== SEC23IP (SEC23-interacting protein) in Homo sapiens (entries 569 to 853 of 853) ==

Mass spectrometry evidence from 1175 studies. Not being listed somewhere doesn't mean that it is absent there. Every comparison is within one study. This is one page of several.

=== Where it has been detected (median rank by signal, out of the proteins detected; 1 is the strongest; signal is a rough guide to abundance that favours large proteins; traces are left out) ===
vertebra [#2200 of 5700 (1 study)]
olfactory neuroepithelial cells [#1600 of 2900 (1 study)]
SUP-T1 cells [#1600 of 3100 (1 study)]
MO3.13 cells [#1600 of 3200 (1 study)]
SK-BR-3 cells [#2200 of 5600 (3 studies, 1900 to 2600)]
LNCaP-abl cells [#1300 of 1900 (1 study)]
BeWo b30 cells [#1900 of 4000 (1 study)]
peripheral blood AML blasts [#2200 of 5500 (1 study)]
lung microvascular endothelial cells [#2000 of 4600 (1 study)]
LS174T cells [#2000 of 4700 (2 studies, 1400 to 2700)]
NCI-H23 cells [#2200 of 5400 (2 studies, 1400 to 3000)]
skin [#1900 of 4100 (6 studies, 430 to 2200)]
pancreatic tumor stroma [#1300 of 1900 (1 study)]
OVSAHO cells [#2100 of 5000 (1 study)]
glioma stem cells [#2500 of 7000 (3 studies, 2400 to 2700)]
oral squamous cell carcinoma [#2000 of 4600 (1 study)]
mature monocyte-derived dendritic cells (Homo sapiens with human herpesvirus 2) [#1800 of 3800 (1 study)]
SUIT-2 cells [#1500 of 2500 (1 study)]
adipose-derived stem cells [#1700 of 3100 (1 study)]
HK-2 cells [#2000 of 4600 (2 studies, 860 to 3200)]
subcutaneous adipose tissue [#2100 of 4800 (2 studies, 1900 to 2200)]
stratum corneum [#1800 of 3500 (1 study)]
HFE145 cells [#1500 of 2400 (1 study)]
H1792 cells [#1600 of 2900 (1 study)]
bronchoalveolar lavage fluid [#1700 of 3200 (2 studies, 950 to 2500)]
white matter [#2500 of 6900 (1 study)]
HCA2 fibroblasts [#1300 of 2000 (1 study)]
K562 cells [#2400 of 6200 (19 studies, middle half 1900 to 2900)]
thymus [#1700 of 3100 (1 study)]
HFF cells infected with parasites (Toxoplasma gondii with Homo sapiens) [#1900 of 4000 (1 study)]
bone marrow [#1900 of 3800 (2 studies, 1100 to 2600)]
HFF-1 cells (Homo sapiens with Monkeypox virus) [#1700 of 3000 (1 study)]
C1R cells [#1500 of 2200 (1 study)]
NCI-H660 cells [#3000 of 9500 (1 study)]
activated CD4+ T cells [#1800 of 3400 (1 study)]
NIH:OVCAR-3 cells [#2200 of 4900 (1 study)]
mature monocyte-derived dendritic cells (Homo sapiens with human herpesvirus 1) [#1900 of 3800 (1 study)]
ES-2 cells [#2100 of 4800 (1 study)]
pancreatic ductal adenocarcinoma xenograft (Homo sapiens with Mus musculus) [#1600 of 2800 (1 study)]
pluripotent stem cell-derived neurons [#2000 of 4100 (1 study)]
anterior lens capsule [#2300 of 5500 (1 study)]
skull bone marrow [#2000 of 4300 (1 study)]
Huh-7 Lunet cells [#1600 of 2700 (1 study)]
dentate gyrus [#2200 of 4900 (1 study)]
pelvis [#2300 of 5400 (1 study)]
HL-60 cells [#2300 of 5500 (4 studies, 2000 to 3400)]
RD cells (Homo sapiens with Enterovirus A71) [#1600 of 2600 (1 study)]
adipose tissue mast cells [#1700 of 3000 (1 study)]
CCRF-CEM cells [#1900 of 3600 (1 study)]
OCI-AML3 cells [#2100 of 4300 (3 studies, 1200 to 3000)]
MUTZ-3 cells [#2000 of 4200 (1 study)]
blood neutrophils [#2000 of 3900 (6 studies, 1500 to 2700)]
patient-derived glioblastoma cells [#2000 of 4100 (1 study)]
left atrium [#2300 of 5300 (1 study)]
cortical organoids [#2200 of 4900 (3 studies, 1000 to 2400)]
BLM cells [#2800 of 7700 (1 study)]
T24 cells [#1700 of 3000 (3 studies, 1500 to 1800)]
heart [#1700 of 2800 (1 study)]
hepatocyte spheroids [#1800 of 3200 (3 studies, 1600 to 1900)]
epithelial cells [#1700 of 2900 (1 study)]
H226 cells [#1800 of 3100 (1 study)]
ChiPS4 cells [#2000 of 3900 (1 study)]
temporal artery [#2100 of 4200 (1 study)]
MKN45 cells [#1600 of 2400 (1 study)]
RPMI-8226 cells [#2600 of 6200 (2 studies, 2400 to 2800)]
induced regulatory T cells [#1900 of 3500 (1 study)]
kidney tubules [#2300 of 5000 (1 study)]
ascending colon [#1600 of 2300 (1 study)]
paraganglioma [#1900 of 3500 (1 study)]
melanoma tumor [#1700 of 2700 (1 study)]
skeletal muscle fibers [#1600 of 2400 (1 study)]
H1975 cells [#1800 of 3000 (1 study)]
UMRC-2 cells [#1600 of 2400 (1 study)]
H4 neuroglioma cells [#2000 of 3500 (1 study)]
NUGC-4 cells [#1600 of 2300 (1 study)]
olfactory mucosa [#1900 of 3300 (1 study)]
H460 cells [#2700 of 6500 (1 study)]
occipital artery [#2200 of 4200 (1 study)]
skull [#2200 of 4200 (2 studies, 2100 to 2200)]
adipocytes [#2100 of 3700 (2 studies, 1600 to 2500)]
chronic lymphocytic leukemia cells [#2100 of 3800 (3 studies, 1400 to 2300)]
gingival crevicular fluid (Homo sapiens with microbial community) [#1700 of 2500 (1 study)]
skin tumor [#2700 of 6500 (1 study)]
stem cell-derived islets [#2300 of 4700 (1 study)]
EBC-1 cells [#2900 of 7100 (1 study)]
SK-N-BE(2)-C cells [#2300 of 4700 (1 study)]
left ventricle [#2600 of 5600 (4 studies, 2200 to 3000)]
cerebral cortex [#2600 of 5500 (4 studies, 2400 to 3200)]
HGEK-16 gingival keratinocytes (Homo sapiens with Aggregatibacter actinomycetemcomitans) [#2000 of 3300 (1 study)]
AMO-1 cells [#2500 of 5300 (1 study)]
HPDE cells [#1700 of 2500 (1 study)]
IMR-32 cells [#2000 of 3200 (1 study)]
IGROV1 cells [#2500 of 5200 (1 study)]
neuroepithelial stem cells [#2000 of 3200 (1 study)]
A1847 cells [#2300 of 4400 (1 study)]
KURAMOCHI cells [#2500 of 5100 (1 study)]
neutrophils [#2000 of 3200 (3 studies, 1700 to 2600)]
perirhinal cortex [#2500 of 4900 (1 study)]
skin organoid epidermis [#3000 of 7100 (1 study)]
P12-ICHIKAWA cells [#2000 of 3300 (1 study)]
jejunal enteroids [#2900 of 6700 (1 study)]
aortic valve [#2200 of 3800 (1 study)]
CaOV3 cells [#2500 of 5000 (1 study)]
skin mast cells [#1900 of 2900 (1 study)]
HGEK-16 gingival keratinocytes (Homo sapiens with Aggregatibacter aphrophilus) [#2100 of 3300 (1 study)]
LGG275 astrocytoma cells [#2600 of 5300 (1 study)]
jejunal enterocytes [#2900 of 6200 (1 study)]
N/TERT-1 keratinocytes [#3000 of 6900 (1 study)]
HGEK-16 gingival keratinocytes [#2000 of 3100 (1 study)]
Purkinje cells [#2100 of 3400 (1 study)]
teratoma [#2100 of 3400 (1 study)]
brainstem organoids [#2000 of 3000 (1 study)]
CD8+ CAR-T cells [#3000 of 6400 (1 study)]
HGEK-16 gingival keratinocytes (Homo sapiens with Aggregatibacter aphrophilus with Aggregatibacter actinomycetemcomitans) [#2100 of 3300 (1 study)]
tear fluid [#2100 of 3200 (2 studies, 2000 to 2200)]
Huh7 xenograft tumor (Homo sapiens with Mus musculus) [#2500 of 4400 (1 study)]
right atrial appendage [#2400 of 3900 (1 study)]
head and neck squamous cell carcinoma tumor [#3600 of 9200 (1 study)]
kidney organoids [#2300 of 3800 (2 studies, 2200 to 2500)]
glioblastoma stem cells [#2200 of 3400 (1 study)]
brain [#2900 of 5700 (2 studies, 2600 to 3200)]
WaGa cells (Homo sapiens with Merkel cell polyomavirus) [#2500 of 4200 (1 study)]
SK-MEL-239 cells [#2600 of 4700 (1 study)]
OMM2.5 cells [#2200 of 3400 (1 study)]
differentiated neurons [#2200 of 3200 (1 study)]
high-grade glioma [#2600 of 4600 (1 study)]
pancreatic cancer cell lines [#2300 of 3500 (1 study)]
jejunal mucosa [#3200 of 6400 (1 study)]
NBL-S cells [#2500 of 3900 (1 study)]
diffuse intrinsic pontine glioma cells [#2500 of 4100 (1 study)]
MKL-1 cells (Homo sapiens with Merkel cell polyomavirus) [#2500 of 3900 (1 study)]
skeletal muscle [#2800 of 4700 (3 studies, 1500 to 3100)]
imBMEP-A cells [#2400 of 3500 (1 study)]
entorhinal cortex [#2800 of 4800 (1 study)]
hippocampal graft (Homo sapiens with Mus musculus) [#3600 of 7600 (1 study)]
OV231 cells [#3500 of 7200 (1 study)]
femoral artery [#2500 of 3600 (1 study)]
cerebellum [#2600 of 3800 (1 study)]
substantia nigra [#3100 of 5200 (1 study)]
endometrium [#2700 of 4000 (1 study)]
temporal cortex [#3000 of 4800 (2 studies, 2500 to 3500)]
interventricular septum [#3300 of 5400 (1 study)]
RH36 cells [#3000 of 4300 (1 study)]
brain organoids (Homo sapiens with Oropouche virus) [#3300 of 5200 (1 study)]
PEO1 cells [#3700 of 6300 (1 study)]

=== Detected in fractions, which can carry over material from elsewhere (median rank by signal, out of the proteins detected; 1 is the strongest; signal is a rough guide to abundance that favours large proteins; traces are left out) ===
fibroblasts, cytosol [#300 of 6100 (1 study)]
Huh7 cells, cytoplasm [#310 of 5700 (1 study)]
fibroblasts, cytosol (Homo sapiens with Murine respirovirus) [#340 of 5900 (1 study)]
rhabdomyosarcoma cells, membranes [#520 of 4500 (1 study)]
HEK293T cells, SEC61b-positive ER membrane vesicles [#340 of 1700 (1 study)]
fibroblasts, organelles (Homo sapiens with Murine respirovirus) [#670 of 6700 (1 study)]
fibroblasts, organelles [#680 of 6700 (1 study)]
ASC52telo cells, extracellular vesicles [#540 of 3700 (1 study)]
colorectal cancer organoids, culture medium [#550 of 3700 (1 study)]
MOLM-13 cells, mitochondria [#410 of 2100 (1 study)]
HEK293T cells, gel filtration complex fractions [#380 of 1500 (1 study)]
HEK293T cells, REEP5-positive ER membrane vesicles [#670 of 3700 (1 study)]
engineered vascular tissue, ECM-enriched extract (guanidine) [#1000 of 7800 (1 study)]
engineered vascular tissue, soluble extract [#1000 of 8100 (1 study)]
HCT116 cells, cytoplasm [#610 of 2700 (1 study)]
HEK293 cells, cytosol [#710 of 3500 (1 study)]
HEK293T cells, microsomes [#1100 of 6400 (1 study)]
LNCaP cells, extracellular vesicles [#890 of 3800 (1 study)]
L363 cells, cell surface [#800 of 3000 (1 study)]
HEK293 cells, soluble fraction [#990 of 4300 (1 study)]
naive pluripotent stem cells, chromatin [#1200 of 5600 (1 study)]
liver, microsomes [#1000 of 3800 (1 study)]
A549 cells, late endosomes (Homo sapiens with Influenza A virus) [#1400 of 7200 (1 study)]
A549 cells, early endosomes (Homo sapiens with Influenza A virus) [#1400 of 7400 (1 study)]
K562 cells, NP-40-soluble fraction [#1300 of 5400 (1 study)]
HBEC34-KT cells, culture medium [#1400 of 5000 (1 study)]
IMR-90 cells, soluble fraction [#1700 of 7100 (1 study)]
foreskin fibroblasts, cytoplasm [#1700 of 5900 (1 study)]
fibroblasts, nucleus (Homo sapiens with Murine respirovirus) [#2000 of 6600 (1 study)]

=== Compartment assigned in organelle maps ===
cytosol [U2OS cells, NCI-H1975 cells, NCI-H2009 cells, NCI-H727 cells, THP-1 cells, CFBE41o- cells]
cytosol, including cytoskeleton [HCC827 cells, MCF7 cells, NCI-H322 cells, U251 cells]

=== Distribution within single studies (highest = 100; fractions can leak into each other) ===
MDA-MB-453 cells 100, SUM185PE cells 83, MDA-MB-231 cells 67, HCC2157 cells 60, down to HCC1937 cells 45
BV-173 cells cell surface 100, EBV B lymphoblastoid cells cell surface 97, SEM cells cell surface 80, SUP-B15 cells cell surface 76, down to BEL-1 cells cell surface 40
MDA-MB-415 cells 100, MCF7 cells 42, BT-20 cells 18, HCC1937 cells 7, down to T47D cells 4
OCI-AML3 cells 100, THP-1 cells 100, Kasumi-1 cells 99, RS4;11 cells 93, down to HEL92.1.7 cells 46
HUVEC 100, iPSC-derived endothelial cells 97, induced pluripotent stem cells 42
fractions of trophectoderm stem cells: whole 100, extracellular vesicles 41, nanovesicles 40
SK-N-AS cells 100, HEK293T cells 82, CAL-33 cells 50, Jurkat cells 39
PLC/PRF/5 cells 100, SNU-387 cells 61, HuH-1 cells 51, HepG2 cells 50, down to HuH-6 cells 28
SK-MEL-2 cells 100, MCF7 cells 97, NCI-H1975 cells 88, A431 cells 87, down to K562 cells 25
PANC-1 cells 100, Panc 10.05 cells 88, SW1990 cells 78, AsPC-1 cells 66, down to HPAC cells 37
PLC/PRF/5 cells 100, SNU-387 cells 60, HuH-1 cells 51, HepG2 cells 50, down to Huh-6 cells 28
PANC-1 and stellate cell co-culture 100, PANC-1 cells 87, pancreatic stellate cells 28
PANC-1 and stellate cell co-culture 100, PANC-1 cells 97, pancreatic stellate cells 37
fractions of neural stem cells: cytosol 100, whole 91, nucleus 17
MOLM-16 cells 100, NOMO-1 cells 84, K562 cells 45
fractions of HEK293T cells: REEP5-positive ER membrane vesicles 100, microsomes 78, whole 56
fractions of HEK293T cells: SEC61b-positive ER membrane vesicles 100, microsomes 80, whole 53

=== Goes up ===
surgically resected breast tissue from patients with triple-negative breast cancer | triple-negative breast tumor vs matched adjacent non-tumor tissue | 2× (n=9)
human Calu-3 cells | SARS-CoV-2 infection (24 h) vs mock | 1.4× (n=3)
human HCT116 colorectal cancer cells | CSC-enriched spheroids in serum-free 3D culture vs adherent parental cells in serum-containing medium | 1.5× (n=3)
human HT-29 colorectal adenocarcinoma cells | 25 µM mitragynine (24 h) vs DMSO vehicle | 1.8× (n=5)
human hTERT RPE-1 retinal pigment epithelial cells | ionizing radiation-induced senescence vs proliferating cells | 1.5× (n=4)
human Huh7.5 hepatoma cells transduced with lentivirus | dengue virus 2 infection vs mock, in empty-vector control cells | 1.6× (n=5)
intestinal biopsies (ileum or colon) from newly diagnosed, treatment-naive patients and healthy controls | Crohn's disease vs healthy control | 2× (n=67)
small extracellular vesicles from the supernatant of human iPSC-derived astrocytes | JC polyomavirus infection (day 21) vs mock infection | 3.4× (n=4)
small extracellular vesicles from the supernatant of human iPSC-derived astrocytes | JC polyomavirus infection (day 28) vs mock infection | quantified only in JCPyV D28 (n=4)
human iPSC-derived endothelial cells vs human induced pluripotent stem cells | iPSC-derived endothelial cells (day 21) vs undifferentiated iPSCs | 2.3× (n=3)
human Ff-I01 iPSCs differentiated into hepatocyte-like cells in 2D culture | day 21 of differentiation vs day 0 iPSCs | 1.3× (n=3)
human K029A melanoma cells | chronic BRAF-inhibitor resistant vs parental, both DMSO-treated | 1.7× (n=3)
RIPA-soluble protein fraction of human liver tissue | severe alcohol-related hepatitis vs healthy liver | 1.6× (n=11)
human LNCaP prostate cancer cells vs human RWPE-1 benign prostate epithelial cells | LNCaP prostate cancer cells vs benign RWPE-1 cells, both in MEM | 1.6× (n=3)
human MCF10A cells | TGF-β1 (10 days) vs untreated | 1.7× (n=2)
human MKL-1 Merkel cell carcinoma cells | TA shRNA knockdown vs wild type (10 days) | 1.5× (n=3)
human pancreatic ductal adenocarcinoma cells | JWJ-01-306 (5 days) vs DMSO | 1.6× (n=3)
human pancreatic ductal adenocarcinoma cells | sotorasib plus JWJ-01-306 vs sotorasib alone (5 days) | 1.7× (n=3)
human RPE1 cells arrested in G1 with palbociclib | palbociclib alone (enlarged) vs palbociclib plus Torin1 for 6 days | 1.4× (n=3)

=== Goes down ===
primary human brain astrocytes cultured from healthy cortical tissue | HIV-1 and SARS-CoV-2 co-infection vs mock | 1.4× (n=3)
human bone marrow-derived mesenchymal stromal cells expanded in culture | adipogenic differentiation (14 days) vs undifferentiated | 2× (n=5)
10-week cortical organoids differentiated from human induced pluripotent stem cells vs human induced pluripotent stem cells (UCLiOO017-A-1 line) | cortical organoids (IDMA medium) vs undifferentiated iPSCs | 3.8× (n=3)
10-week cortical organoids differentiated from human induced pluripotent stem cells vs human induced pluripotent stem cells (UCLiOO017-A-1 line) | cortical organoids (BrainPhys medium) vs undifferentiated iPSCs | 5.3× (n=3)
human neocortex-derived neuroepithelial stem cell cultures | 120 days of differentiation vs undifferentiated stem cells | 1.5× (n=2)
hepatic progenitor cells (day 9 of differentiation) derived from human embryonic stem cells | HNF4A SUMO consensus motif mutant (K365R, D367A) vs wild type, at day 9 | 1.9× (n=4)
human hiPSC-derived Ngn2-induced neurons vs human hiPSCs | Ngn2-induced neurons (18 days) vs hiPSCs | 2× (n=2)
H9 human embryonic stem cells differentiating into induced neurons by NGN2 induction | day 4 vs day 0 of neuronal differentiation | 1.3× (n=2)
H9 human embryonic stem cells differentiating into induced neurons by NGN2 induction | day 6 vs day 0 of neuronal differentiation | 1.6× (n=2)
H9 human embryonic stem cells differentiating into induced neurons by NGN2 induction | day 12 vs day 0 of neuronal differentiation | 1.7× (n=2)
human iPSC-derived NGN2-induced glial-free excitatory neurons (igNeurons) differentiated from iPSCs | day 40 neurons vs undifferentiated iPSCs | 2.2× (n=3)
human KOLF2.1J iPSCs differentiated into neurons in culture | day 14 of neuronal differentiation vs undifferentiated iPSCs | 1.6× (n=5)
human KOLF2.1J iPSCs differentiated into neurons in culture | day 21 of neuronal differentiation vs undifferentiated iPSCs | 1.7× (n=5)
human KOLF2.1J iPSCs differentiated into neurons in culture | day 28 of neuronal differentiation vs undifferentiated iPSCs | 2.7× (n=5)
human Ff-I01 iPSCs differentiated into hepatocyte-like cells in 2D culture | day 7 of differentiation vs day 0 iPSCs | 1.8× (n=3)
human Ff-I01 iPSCs differentiated into hepatocyte-like cells in 2D culture | day 9 of differentiation vs day 0 iPSCs | 1.5× (n=3)
human Ff-I01 iPSCs differentiated into hepatocyte-like cells in 2D culture | day 11 of differentiation vs day 0 iPSCs | 1.5× (n=3)
early-stage non-small cell lung cancer tumours | large cell neuroendocrine carcinoma vs adenocarcinoma | 1.3× (n=10)
primary non-small cell lung tumours from patients | squamous cell carcinoma vs adenocarcinoma | 1.6× (n=24)
WHO grade I meningioma tumour tissue from patients | formalin-fixed paraffin-embedded vs fresh frozen preservation | 1.6× (n=8)
extracellular vesicles secreted by human MOLM-14 acute myeloid leukemia cells | 100 nM crenolanib vs DMSO control | 1.4× (n=3)
extracellular vesicles secreted by human MOLM-14 acute myeloid leukemia cells | 10 nM crenolanib plus 50 nM HPI-1 vs DMSO control | 1.5× (n=3)
formalin-fixed paraffin-embedded pancreas tissue from people | pancreatoblastoma vs normal | 1.8× (n=9)
human ReNcell neural stem cells differentiated into neurons | day 18 vs day 0 of neuronal induction, 2D culture | 1.4× (n=2)

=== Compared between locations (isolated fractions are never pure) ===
Homo sapiens | cancer-associated fibroblasts vs cancer cell lines | 1.5× higher (n=3)
Homo sapiens CD4+ T cells | nucleus vs cytosol, resting cells | 4× lower (n=3)
Homo sapiens CD4+ T cells | membrane/organelle fraction vs cytosol, resting cells | 2.2× lower (n=3)
Homo sapiens | cultured fibroblasts vs cultured keratinocytes | 2× higher (n=5)
Homo sapiens HEK293F cells | nuclear fraction vs cytoplasmic fraction | 1.7× higher (n=4)
Homo sapiens | HUVECs vs iPSCs | 2.1× higher (n=3)
extracellular vesicles from human MDA-MB-231 breast cancer cells | MoVes vs small EVs | 1.6× lower (n=3)
serum-free conditioned medium of human MRC5 lung fibroblasts | extracellular vesicle fraction vs soluble factor fraction | 12× higher (n=5)
human neural stem cells | nucleus vs whole cell input | 5× lower (n=4)
human neural stem cells | nucleus vs cytosol | 5.8× lower (n=4)
Homo sapiens | PC3 vs 22RV1 cells, both vehicle controls in full medium | 1.8× higher (n=2)
Homo sapiens trophectoderm stem cells | extruded nanovesicles vs whole cell lysate | 2.7× lower (n=5)
Homo sapiens trophectoderm stem cells | extracellular vesicles vs whole cell lysate | 2.1× lower (n=6)

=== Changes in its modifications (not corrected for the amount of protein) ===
K491 ubiquitination (GlyGly-Lys) (Q9Y6Y8): human A549-ACE2 cells | SARS-CoV-2 infection (24 h) vs mock | 3.7× higher (n=4)
K723 ubiquitination (GlyGly-Lys) (Q9Y6Y8): human A549-ACE2 cells | SARS-CoV-2 infection (24 h) vs mock | quantified only in SARS-CoV-2 24 h (n=4)
K910 ubiquitination (GlyGly-Lys) (Q9Y6Y8): human A549-ACE2 cells | SARS-CoV-2 infection (24 h) vs mock | 6.5× higher (n=4)
S126 phosphorylation (Q9Y6Y8): human cardiac myocytes (HCM) in culture | 10% serum (10 min) vs untreated | 1.8× lower (n=4)
S126 phosphorylation (Q9Y6Y8): human DLD-1 cells | 10% serum (10 min) vs untreated | 1.9× lower (n=4)
S126 phosphorylation (Q9Y6Y8): human HaCaT cells | 10% serum (10 min) vs untreated | 24× lower (n=4)
S134 phosphorylation (Q9Y6Y8): human cardiac myocytes (HCM) in culture | 10% serum (10 min) vs untreated | 2.2× higher (n=4)
S134 phosphorylation (Q9Y6Y8): human HepG2 cells | 10% serum (10 min) vs untreated | 1.5× higher (n=4)
S134 phosphorylation (Q9Y6Y8): human PANC-1 pancreatic carcinoma cells | vvDD-IL2 vaccinia virus infection vs mock | 1.4× lower (n=4)
S636 phosphorylation (Q9Y6Y8): human retinal pigment epithelial cells | USP7 inhibitor (2 h) vs untreated | 1.8× lower (n=3)
S636 phosphorylation (Q9Y6Y8): human retinal pigment epithelial cells | USP7 inhibitor (4 h) vs untreated | 1.9× lower (n=2)
S636 phosphorylation (Q9Y6Y8): human retinal pigment epithelial cells | okadaic acid vs untreated | 1.7× higher (n=3)
S728 phosphorylation (Q9Y6Y8): human PANC-1 pancreatic carcinoma cells | vvDD-IL2 vaccinia virus infection vs mock | 1.9× lower (n=4)
S728 phosphorylation (Q9Y6Y8): human pluripotent stem cells differentiating into cerebral organoids | 4 days vs 0 min of differentiation | 1.8× lower (n=4)
S728 phosphorylation (Q9Y6Y8): human pluripotent stem cells differentiating into cerebral organoids | 8 days vs 0 min of differentiation | 2.2× lower (n=4)
S737 phosphorylation (Q9Y6Y8): human HaCaT cells | 10% serum (10 min) vs untreated | 7.4× higher (n=4)
S737 phosphorylation (Q9Y6Y8): human ML-1 cells | 10% serum (10 min) vs untreated | 2.5× higher (n=4)
S737 phosphorylation (Q9Y6Y8): human retinal pigment epithelial cells | okadaic acid vs untreated | 3.6× higher (n=3)
S740 phosphorylation (Q9Y6Y8): human retinal pigment epithelial cells | okadaic acid vs untreated | 2.2× higher (n=3)
S877 phosphorylation (Q9Y6Y8): human BL-2 Burkitt lymphoma cells | 30 min anti-IgM stimulation vs unstimulated, both with DMSO solvent | 3.1× higher (n=2)
S926 phosphorylation (Q9Y6Y8): human Jurkat T cells | activation for 6 h vs unstimulated | 2× lower (n=3)
S926 phosphorylation (Q9Y6Y8): human OVCAR5 ovarian cancer cells | cisplatin for 24 h vs untreated, V5 control cells | 2.2× lower (n=4)
S926 phosphorylation (Q9Y6Y8): human OVCAR5 ovarian cancer cells | cisplatin for 24 h vs untreated, V5-CT45 cells | 2.2× lower (n=4)
S926 phosphorylation (Q9Y6Y8): human PANC-1 pancreatic carcinoma cells | vvDD-IL2 vaccinia virus infection vs mock | 2.7× higher (n=4)
S926 phosphorylation (Q9Y6Y8): human retinal pigment epithelial cells | USP7 inhibitor (2 h) vs untreated | 1.3× lower (n=3)
S926 phosphorylation (Q9Y6Y8): human retinal pigment epithelial cells | okadaic acid vs untreated | 1.4× lower (n=3)
S926 phosphorylation (Q9Y6Y8): human RPE1 epithelial cells | DYRK1B-SFB overexpression (doxycycline, 36 h) vs DYRK1B control line | 2.2× higher (n=2)
S926 phosphorylation (Q9Y6Y8): differentiated human SGBS adipocytes at day 12 | 2 µM rosiglitazone vs solvent control | 2.3× higher (n=4)
S926 phosphorylation (Q9Y6Y8): human skin-derived mast cells cultured from skin | SCF (30 min) vs untreated | 1.8× higher (n=3)
S926 phosphorylation (Q9Y6Y8): human skin-derived mast cells cultured from foreskin tissue | SCF (30 min) vs untreated | 1.8× higher (n=3)
S926 phosphorylation (Q9Y6Y8): human SW837 colorectal cancer cells | MRTX1257 (72 h) vs DMSO | 1.8× lower (n=4)
S930 phosphorylation (Q9Y6Y8): human PANC-1 pancreatic carcinoma cells | vvDD-IL2 vaccinia virus infection vs mock | 1.5× higher (n=4)
S930 phosphorylation (Q9Y6Y8): human retinal pigment epithelial cells | okadaic acid vs untreated | 1.3× lower (n=3)
S930 phosphorylation (Q9Y6Y8): human RPE1 epithelial cells | DYRK1B-SFB overexpression (doxycycline, 36 h) vs DYRK1B control line | 1.8× higher (n=2)
Y266 phosphorylation (Q9Y6Y8): human DLD-1 cells | 10% serum (10 min) vs untreated | 3.5× higher (n=4)
Y266 phosphorylation (Q9Y6Y8): human ML-1 cells | 10% serum (10 min) vs untreated | 3.5× higher (n=4)